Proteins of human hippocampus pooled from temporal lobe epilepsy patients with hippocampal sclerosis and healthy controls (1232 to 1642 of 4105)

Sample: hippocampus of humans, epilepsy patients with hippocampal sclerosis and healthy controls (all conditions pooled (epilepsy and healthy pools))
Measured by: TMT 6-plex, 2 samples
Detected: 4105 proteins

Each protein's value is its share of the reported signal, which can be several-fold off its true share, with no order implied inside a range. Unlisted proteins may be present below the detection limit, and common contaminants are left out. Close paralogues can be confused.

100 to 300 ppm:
AASDHPPT
ACAA1
ACAN
ACOT1
ACSS1
ACTA2
ADGRL3
ADSS2
AGFG1
AHNAK2
AJM1
AK2
AKR1C3
AMER2
AMPD2
ANXA4
AP1M1
AP3M2
APMAP
APRT
AQP4
ARL3
ARPP19
ASAH1
ASAP1
ASPM
ATAT1
ATP5MJ
ATXN10
BABAM1
BBOX1
BCAS3
BCR
BGN
BLMH
BLVRA
C1orf198
CA4
CAB39L
CACNB4
CALD1
CAMK2G
CAMSAP2
CAMSAP3
CAPNS1
CARHSP1
CARM1
CARS1
CAST
CCDC22
CCDC88A
CCDC91
CDH13
CDH2
CDV3
CELF2
CEP170
CEP170B
CHMP1B
CIAPIN1
CIRBP
CLIC1
CNTN2
COMT
COPA
COPB2
COPS5
COX7A2L
CP
CRK
CSE1L
CUL5
DCTN3
DDAH2
DDX3X
DDX5
DDX6
DNAJB1
DNAJB2
DNAJB4
DNAJC5
DPP10
DPP3
EDF1
EEF1D
EIF2AK2
EIF2S1
EIF2S3
EIF4E
EIF4G2
EIF4H
ELAVL1
ENAH
EPDR1
EPN2
EPS15
ERMN
EXOC1
EXOC2
EXOC3
EXOC5
EXOC8
FAM120A
FDPS
FGB
FIS1
FKBP8
FN3K
FNBP1
FUBP1
FXN
FXR1
GABARAPL1
GABRA3
GGA1
GLIPR2
GM2A
GMPR2
GNB4
GNG12
GNPDA1
GNPDA2
GRPEL1
GUK1
GYG1
H1-0
H2AX
H2BC20P
HBG2
HDGF
HIBADH
HMGCS1
HMOX2
HNMT
HOOK3
HPCAL4
HSD17B12
IARS1
IGBP1
IGHM
IRGQ
ISOC2
ITGAV
JPT1
KCTD16
KRAS
LAMC1
LGALS3
LRPAP1
LRRC57
LRRC7
LYPLA2
LZTFL1
MACROH2A1
MAP1S
MAP2K2
MAP7D1
MARCKSL1
MARS1
MCCC1
MCTS1
ME2
MECR
MFN2
MGLL
MIF
MPP2
MPRIP
MPST
MTSS2
MTURN
MYH11
MYL12B
NANS
NAP1L1
NARS1
NBEA
NCOA7
NDRG3
NDUFAB1
NDUFAF2
NDUFB6
NDUFS7
NEBL
NEDD8
NELL2
NES
NFS1
NHERF2
NRAS
NRXN3
NUTF2
OSBP
PCBD1
PDK3
PDPK1
PFDN6
PGM3
PHACTR1
PHPT1
PHYHIP
PLAA
POTEJ
PPA2
PPID
PPIL1
PPM1A
PPM1H
PPP1R14A
PPP2CB
PPP2R5E
PPT1
PREP
PRKRA
PRPF19
PRPSAP2
PRXL2A
PSMA2
PSMB3
PSMB5
PSMD7
PSPC1
PTBP2
PTPRS
PTRHD1
QKI
RAB6A
RAB8B
RABGAP1
RABGEF1
RAP2B
RAPGEF2
RELCH
RHEB
RHOG
RPL11
RPL12
RPL23A
RPL30
RPL4
RPL7A
RPS10
RPS11
RPS14
RPS16
RPS17
RPS21
RPS25
RPS6KA2
RPS7
RPS8
S100A10
S100A6
SARS2
SCAI
SCG3
SCN2A
SCYL1
SEC14L2
SETSIP
SH3BGRL3
SH3GLB1
SH3KBP1
SHANK1
SHANK2
SHC3
SLC1A4
SLC25A11
SLC2A3
SLC4A4
SMS
SNX12
SPAG9
SPR
SRGAP3
SRSF1
SSB
STAT1
STMN3
STOML2
SV2B
SYP
SYT7
TAOK1
THNSL1
TNS1
TOMM34
TPP1
TPR
TPRG1L
TRIM3
TSNAX
TTC7B
TXNDC17
UBE2O
UBE2V1
UBXN6
UGGT1
UPF1
VBP1
WASF3
WDR13
YES1
ZC2HC1A

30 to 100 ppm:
ACSL1
ACTR3B
ADAM23
ADGRL1
AHSG
ANKMY2
APEX1
APOOL
ASS1
CARMIL2
COA6
COX6A1
COX7A2
CPNE1
CPNE5
CPNE7
CPT2
CRACDL
CRYZL1
DENR
DLGAP3
DNAJB6
DTD1
EIF3C
EXOC4
FAHD1
FAM136A
FERMT2
FUNDC2
G3BP2
GATD1
GC
GET3
GMDS
GMPS
IMPDH2
IPO5
LAMA2
LANCL2
LRSAM1
MADD
MAP6D1
MAP7
MAP7D2
MAPK8IP3
MARK2
MPP1
MTX2
MYO6
NCK2
NCS1
NDEL1
NDUFA4
NDUFS5
NENF
NID1
NIF3L1
NOVA2
NRXN1
NTRK2
OSBPL1A
PANK4
PDCD6
PDE1A
PEX5L
PPP1R2
PSIP1
PSMD6
PURB
RAD23A
RAE1
RALY
RANGAP1
RBBP4
RCN1
RFK
RPS5
S100A11
SAFB
SEC23IP
SERPINE2
SHISA7
SIRT5
SLC17A7
SMAP2
SPART
SRM
STXBP5
TARS1
TBC1D15
TBCD
TCEAL5
TGM2
TIMM13
TIMM44
TKFC
TMED10
TOM1
TXNRD2
UBE2D3
UCHL5
UFM1
USP9X
UTRN
VARS1
VAT1L
VPS45